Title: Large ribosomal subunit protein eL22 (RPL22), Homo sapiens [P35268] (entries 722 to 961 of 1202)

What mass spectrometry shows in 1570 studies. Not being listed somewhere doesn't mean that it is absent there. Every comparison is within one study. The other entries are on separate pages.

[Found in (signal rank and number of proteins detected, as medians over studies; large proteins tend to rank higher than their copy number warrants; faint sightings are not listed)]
nasal epithelium ALI culture: #1100 of 4300 (1 study)
cancer cell lines: #1400 of 6900 (2 studies, 1300 to 1500)
medulloblastoma: #1500 of 7700 (2 studies, 1200 to 1700)
blood neutrophils: #1100 of 4000 (7 studies, 600 to 1500)
embryoid bodies: #1400 of 7200 (1 study)
vertebra bone marrow: #1200 of 5400 (1 study)
SW480 and SW620 cells: #1000 of 3700 (1 study)
internal thoracic artery endothelial cells: #920 of 3000 (1 study)
kidney cortex: #940 of 3100 (3 studies, 3 to 1600)
heart left ventricle: #1100 of 4300 (4 studies, 510 to 3300)
HGEK-16 gingival keratinocytes: #940 of 3100 (1 study)
HGEK-16 gingival keratinocytes (Homo sapiens with Aggregatibacter aphrophilus): #990 of 3300 (1 study)
CHP-212 cells: #750 of 1900 (1 study)
BT-549 cells: #1300 of 5900 (4 studies, 200 to 3400)
outer annulus fibrosus: #680 of 1500 (1 study)
osteosarcoma cells: #1500 of 7100 (1 study)
HGEK-16 gingival keratinocytes (Homo sapiens with Aggregatibacter actinomycetemcomitans): #1000 of 3300 (1 study)
iPSC-derived cardioids: #1200 of 4600 (1 study)
dental pulp: #510 of 870 (1 study)
left ventricle: #1200 of 5000 (5 studies, 620 to 1500)
anus: #880 of 2600 (1 study)
BPH1 cells: #700 of 1600 (1 study)
MEL202 R625G-DEG cells: #1600 of 7900 (1 study)
CA1 region of hippocampus: #1300 of 5300 (1 study)
umbilical cord blood: #830 of 2200 (1 study)
sweat: #540 of 920 (2 studies, 520 to 560)
gastric tumor tissue: #680 of 1500 (1 study)
skeletal muscle: #850 of 2300 (14 studies, middle half 640 to 1000)
Huh7 cells (Homo sapiens with SARS coronavirus): #1400 of 6500 (1 study)
skeletal muscle fibers: #800 of 2000 (6 studies, 500 to 1500)
stem cell-derived cerebral organoids: #1400 of 5600 (1 study)
giant cell tumor of bone cells: #1500 of 7000 (1 study)
entorhinal cortex: #1300 of 4800 (1 study)
HFFF-TERT fibroblasts (Homo sapiens with Vaccinia virus): #1500 of 6900 (2 studies, 1200 to 1900)
adrenal medulla: #910 of 2400 (1 study)
Patu-T cells: #970 of 2800 (1 study)
synovial fibroblasts: #1200 of 4100 (2 studies, 910 to 1400)
iPSC-derived neuronal cells: #1600 of 7600 (1 study)
urothelial cells: #1600 of 7500 (1 study)
kidney tubular epithelial cells: #1800 of 9200 (1 study)
thrombus: #900 of 2300 (1 study)
lymphoblastoid cells: #1100 of 3600 (2 studies, 740 to 1500)
meninges: #990 of 2800 (2 studies, 430 to 1500)
RD cells (Homo sapiens with Enterovirus A71): #960 of 2600 (1 study)
HEK293T cells (Homo sapiens with Severe acute respiratory syndrome coronavirus 2): #1400 of 5200 (1 study)
Tig120 fibroblasts: #1100 of 3500 (1 study)
NCI-H292 cells: #860 of 2000 (1 study)
differentiated neural progenitor cells: #1500 of 5900 (1 study)
right atrium: #1400 of 5200 (2 studies)
carotid atherosclerotic plaque: #1000 of 3000 (2 studies, 1000 to 1100)
medulloblastoma tumor: #1700 of 8300 (1 study)
tubulointerstitium: #680 of 1300 (1 study)
HLE-B3 cells: #1300 of 4600 (1 study)
pancreatic tumor: #1700 of 7600 (3 studies, 390 to 5400)
parietal cortex: #1200 of 3700 (1 study)
soleus muscle: #1300 of 4700 (2 studies, 960 to 1700)
urothelial cells (Homo sapiens with BK polyomavirus): #1700 of 7500 (1 study)
glomerulus: #830 of 1800 (5 studies, 160 to 1200)
craniopharyngioma: #1200 of 3600 (1 study)
renal proximal tubular epithelial cells: #1700 of 7500 (1 study)
GP2d cells: #1500 of 6200 (1 study)
HFFF-TERT fibroblasts: #1600 of 6900 (2 studies, 1300 to 2000)
HEK293T cells (Homo sapiens with Human immunodeficiency virus 1): #560 of 800 (1 study)
WI-38 cells: #1000 of 2500 (1 study)
mitral valve: #1100 of 3000 (1 study)
acute myeloid leukemia cells: #1300 of 4300 (1 study)
perirhinal cortex: #1400 of 4900 (1 study)
cerebellar cortex: #680 of 1100 (2 studies, 360 to 1000)
infrarenal aorta: #970 of 2300 (1 study)
nucleus pulposus: #580 of 830 (1 study)
H1792 cells: #1100 of 2900 (1 study)
Panc 10.05 cells: #1500 of 5500 (1 study)
3D intestinal model (Homo sapiens with Entamoeba histolytica): #710 of 1200 (1 study)
SW1990 cells: #1700 of 7000 (1 study)
fibroblasts (Homo sapiens with Murine respirovirus): #1700 of 7300 (1 study)
left atrium: #1500 of 5300 (1 study)
ACH-3P cells: #1000 of 2600 (1 study)
renal proximal tubular epithelial cells (Homo sapiens with BK polyomavirus): #1800 of 7500 (1 study)
liver spheroids: #1300 of 3700 (2 studies, 800 to 1700)
Hep3B2.1-7 cells: #1700 of 6600 (1 study)
gastric tumor stroma: #840 of 1500 (1 study)
frontal cortex: #1300 of 3900 (4 studies, 360 to 2100)
skull bone marrow: #1400 of 4300 (1 study)
epiretinal membrane: #740 of 1200 (1 study)
substantia nigra: #1500 of 5000 (2 studies, 390 to 2700)
decidua: #940 of 1900 (1 study)
MCF7 and T47D cells: #1900 of 7400 (1 study)
urine: #1000 of 2300 (1 study)
C-33 A cells: #810 of 1400 (1 study)
right atrial appendage: #1400 of 3900 (1 study)
cultured breast cell line: #1900 of 6900 (1 study)
HFFF2 cells (Homo sapiens with Human betaherpesvirus 5): #1900 of 6800 (1 study)
BJ fibroblasts: #1100 of 2500 (1 study)
SUIT-2.028 cells: #960 of 1700 (1 study)
HaCaT cells (Homo sapiens with Human alphaherpesvirus 1): #1800 of 5800 (1 study)
left ventricle myocardium: #1200 of 2800 (1 study)
proximal tubular epithelial cells: #1900 of 6400 (1 study)
naive pluripotent stem cells: #1500 of 4300 (1 study)
SNU-423 cells: #1900 of 6600 (1 study)
MDA-MB-435 cells: #1100 of 2000 (1 study)
cerebellum: #1400 of 3700 (4 studies, 360 to 1800)
type 1 skeletal muscle fibers: #1000 of 1900 (1 study)
neutrophils: #1300 of 3000 (4 studies, 370 to 1700)
uterine fluid: #1200 of 2400 (1 study)
D283 Med cells: #2400 of 9600 (1 study)
A-498 cells: #1800 of 5300 (2 studies, 590 to 3000)
prefrontal cortex: #1800 of 5100 (2 studies, 1000 to 2500)
SGBS preadipocytes: #1300 of 2600 (1 study)
HFFF-TERT fibroblasts (Homo sapiens with Human betaherpesvirus 5): #2100 of 7000 (2 studies, 1400 to 2800)
muscle-tendon tissue: #1400 of 3000 (1 study)
meibomian gland carcinoma cells: #1600 of 3800 (1 study)
midbrain organoids: #1700 of 4400 (2 studies, 1200 to 2200)
SW1710 cells: #1300 of 2500 (1 study)
OKF6/TERT1 cells: #1700 of 4100 (1 study)
bone marrow stromal stem cells: #1600 of 3700 (1 study)
THP-1 macrophages (Homo sapiens with Vaccinia virus): #2200 of 7200 (1 study)
hippocampus: #1700 of 4200 (3 studies, 1400 to 1900)
HFFF2 cells: #2200 of 6700 (1 study)
motor cortex: #1500 of 3000 (1 study)
valve interstitial cells: #2300 of 7600 (1 study)
retina: #1800 of 4100 (2 studies, 430 to 3100)
dorsolateral prefrontal cortex: #1500 of 2800 (1 study)
type 2 skeletal muscle fibers: #1200 of 1900 (1 study)
fibroblasts (Homo sapiens with Human betaherpesvirus 5): #2500 of 6900 (1 study)
MDA-MB-231-LM2 cells: #2200 of 5600 (1 study)
testis: #1900 of 3900 (2 studies, 800 to 2900)
SNU-C5 cells (Homo sapiens with Escherichia coli): #2800 of 9100 (1 study)
T2 cells: #2100 of 4700 (1 study)
NCI-H929 cells: #2800 of 8500 (1 study)
NCI-H1568 cells: #2600 of 7200 (1 study)
A549-hACE2 cells (Homo sapiens with Severe acute respiratory syndrome coronavirus 2): #2500 of 6700 (1 study)
A549-hACE2 cells: #2500 of 6700 (1 study)
GSC456 glioblastoma stem cells: #2600 of 7000 (1 study)
iPSC-derived neural cells: #2800 of 8300 (1 study)
low-grade serous ovarian cancer cells: #1800 of 3400 (1 study)
SNU-C5 cells: #2800 of 8000 (1 study)
iris: #1700 of 2800 (1 study)
TEX cells: #2600 of 6800 (1 study)
retinal pigment epithelium: #2700 of 7100 (1 study)
ABC-1 cells: #1900 of 3300 (1 study)
JJN-3 cells: #3000 of 8400 (1 study)
kidney tubulointerstitium: #2700 of 6800 (1 study)
urothelial tumor cells: #2000 of 3700 (1 study)
HFF cells infected with parasites (Toxoplasma gondii with Homo sapiens): #2200 of 4000 (1 study)
iPSC-derived retinal pigment epithelium: #3100 of 7600 (1 study)
urothelial tumoroids: #2200 of 3800 (1 study)
mammary epithelial and breast cancer cell lines: #2300 of 4300 (1 study)
blood: #2100 of 3400 (1 study)
ovarian clear cell carcinoma cells: #2800 of 6100 (1 study)
temporal lobe: #2200 of 3800 (1 study)
HCCLM3 cells: #2800 of 5800 (1 study)
pancreatic cancer cell lines: #2200 of 3500 (1 study)
MRC-5 cells (Homo sapiens with Simian adenovirus Y25 with Severe acute respiratory syndrome coronavirus 2): #2900 of 5900 (1 study)
SCaBER cells: #2800 of 5400 (1 study)
RC-K8 cells: #3500 of 7800 (1 study)
cervical squamous cell carcinoma cells: #3100 of 6300 (1 study)
premotor cortex: #2600 of 3700 (1 study)
TIG-3 cells: #3500 of 6700 (1 study)
OCI-Ly1 cells: #4000 of 7900 (1 study)
synovial membrane: #3800 of 7000 (1 study)
mesangial cells: #4000 of 6800 (1 study)

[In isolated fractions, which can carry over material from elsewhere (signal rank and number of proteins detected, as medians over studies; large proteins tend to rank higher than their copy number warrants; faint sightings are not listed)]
HEK293F cells, sucrose cushion pellet: #2 of 2000 (1 study)
Expi293F cells, ribosomes: #4 of 410 (1 study)
BEAS-2B cells, nucleus: #14 of 3600 (1 study)
foreskin fibroblasts, cytoplasm: #25 of 5900 (1 study)
HEK293 cells, polysome fractions 11-20: #16 of 2300 (1 study)
NGP cells, plasma membrane: #29 of 5500 (1 study)
umbilical vein endothelial cells, mitochondria (Homo sapiens with Acinetobacter baumannii): #22 of 2600 (1 study)
BEAS-2B cells, cytoplasm: #27 of 3800 (1 study)
HEK293F cells, microsomes: #30 of 3500 (1 study)
NB-EBC1 cells, plasma membrane: #37 of 5000 (1 study)
NLF cells, plasma membrane: #36 of 4300 (1 study)
HEK293F cells, cytosol: #30 of 2900 (1 study)
HEK293 cells, polysome fractions 9-10: #32 of 2900 (1 study)
MDA-MB-231 cells, nucleus: #41 of 4600 (1 study)
mammary epithelial cells, ribosomes: #18 of 880 (1 study)
virions (Zaire ebolavirus with Homo sapiens): #35 of 3300 (1 study)
MDA-MB-231 cells, membranes: #43 of 4300 (1 study)
engineered vascular tissue, ECM-enriched extract (guanidine): #60 of 7800 (1 study)
HEK293F cells, cytoplasm: #54 of 5700 (1 study)
SH-SY5Y cells, plasma membrane: #49 of 4600 (1 study)
umbilical vein endothelial cells, mitochondria: #39 of 2900 (1 study)
NBL-S cells, plasma membrane: #51 of 4800 (1 study)
Huh7 cells, polysomes (Homo sapiens with Zika virus): #23 of 960 (1 study)
IMR-5 cells, plasma membrane: #51 of 4500 (1 study)
Huh7 cells, polysomes (Homo sapiens with Dengue virus): #24 of 880 (1 study)
SK-N-BE(2)-C cells, plasma membrane: #73 of 4900 (1 study)
Huh7 cells, polysomes (Homo sapiens with Poliovirus): #35 of 990 (1 study)
BLaER1 cells, chromatin: #78 of 4800 (1 study)
foreskin fibroblasts, nucleus: #79 of 4500 (1 study)
HEK293F cells, nucleus: #85 of 5100 (1 study)
iPSC-derived cardiac fibroblast matrix, decellularized extracellular matrix: #93 of 5700 (1 study)
U2OS cells, mitochondria-enriched membranes: #81 of 3900 (1 study)
Huh7 cells, polysomes: #42 of 990 (1 study)
A549 cells, early endosomes (Homo sapiens with Influenza A virus): #120 of 7400 (1 study)
H1299 cells, nuclear inclusions: #85 of 3300 (1 study)
Kelly cells, plasma membrane: #87 of 3400 (1 study)
SK-N-AS cells, plasma membrane: #100 of 4400 (1 study)
16HBE14o- cells, microvesicles: #99 of 3800 (1 study)
engineered vascular tissue, soluble extract: #160 of 8100 (1 study)
U2OS cells, microtubule-enriched residue: #95 of 2800 (1 study)
SK-OV-3 cells, extracellular vesicles: #63 of 1200 (1 study)
16HBE14o- cells, microvesicles (Homo sapiens with Mycobacteroides abscessus): #130 of 4500 (1 study)
substantia nigra, neuromelanin granules: #84 of 1800 (1 study)
activated naive B cells, cytoplasm: #49 of 560 (1 study)
trophectoderm stem cells, nanovesicles: #100 of 2100 (1 study)
HEK293 cells, nucleus: #79 of 1200 (1 study)
MCF7 cells, cytosol: #67 of 810 (1 study)
Jurkat cells, nucleus: #100 of 1900 (1 study)
SH-SY5Y cells, extracellular neuromelanin-like granules: #100 of 1900 (1 study)
T24 cells, extracellular matrix: #73 of 880 (1 study)
SW480 cells, culture medium: #180 of 5100 (1 study)
MDA-MB-231 cells, cytosol: #160 of 4200 (1 study)
UM-UC-3 cells, extracellular matrix: #64 of 650 (1 study)
HEK293 cells, extracellular vesicles: #71 of 770 (1 study)
MCF7 cells, nucleus: #83 of 980 (1 study)
naive pluripotent stem cells, chromatin: #200 of 5600 (1 study)
HEK293 cells, Sarkosyl-soluble fraction: #160 of 3300 (1 study)
HEK293 cells, chromatin: #180 of 4500 (1 study)
vascular smooth muscle cells, extracellular vesicles: #180 of 3900 (1 study)
U2OS cells, chromatin: #170 of 3600 (2 studies, 81 to 270)
induced pluripotent stem cells, mitochondria-enriched membranes: #170 of 3300 (1 study)
HEK293 cells, exported nanoparticle-condensate complexes: #150 of 2500 (1 study)
HPDE6-C7 cells, cell-derived extracellular matrix: #74 of 570 (1 study)
A549 cells, late endosomes (Homo sapiens with Influenza A virus): #280 of 7200 (1 study)
fibroblasts, ribosomes: #66 of 400 (1 study)
IMR-90 cells, insoluble fraction: #290 of 7300 (1 study)
brain microvascular endothelial cells, extracellular vesicles (Homo sapiens with Escherichia coli): #120 of 1200 (1 study)
K562 cells, extracellular vesicles: #150 of 1700 (2 studies, 140 to 150)
liver, mitochondria: #78 of 480 (1 study)
A549 cells, nucleus: #150 of 1500 (1 study)
melanoma cells, 80S monosomes: #60 of 250 (1 study)
fibroblasts, mitochondria-enriched membranes: #210 of 3100 (1 study)
SH-SY5Y cells, cell surface: #190 of 2300 (1 study)
ARPE-19 cells, early endosomes: #200 of 2600 (1 study)
activated naive B cells, membranes: #69 of 290 (1 study)
MCF-7 cells, extracellular vesicles: #190 of 2100 (3 studies, 59 to 520)
NCCIT cells, membranes: #240 of 3400 (1 study)
iPSC-derived astrocytes, extracellular vesicles (Homo sapiens with JC polyomavirus): #250 of 3600 (1 study)
HEK293T cells, mitochondria: #230 of 2800 (3 studies, 180 to 400)